**PP_0888 – Response regulator, Pseudomonas putida**

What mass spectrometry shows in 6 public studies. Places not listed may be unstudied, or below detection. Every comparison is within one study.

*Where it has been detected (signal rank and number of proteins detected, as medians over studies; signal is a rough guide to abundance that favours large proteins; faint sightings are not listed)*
- cultured cells	rank 890 of 1900 (6 studies, 670 to 1200)

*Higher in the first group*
- evolved strain LSM1 vs parental strain JE3692, both in glucose minimal medium — cells of engineered Pseudomonas putida KT2440 strains — 2.2× (n=4)
- evolved strain LSM1 vs parental strain JE3692, both in high sugar mixture medium — cells of engineered Pseudomonas putida KT2440 strains — 2.2× (n=4)
- high sugar mixture vs glucose minimal medium, evolved strain LSM1 — cells of engineered Pseudomonas putida KT2440 strains — 1.8× (n=4)
- 48 h vs 8 h in tubes — Pseudomonas putida KT2440 engineered strain 2595 — 1.6× (n=3)
- CRISPRi of PP_0813, PP_0815, PP_1317 vs control strain — Pseudomonas putida KT2440 isoprenol-producing CRISPRi strains — 1.9× (n=3)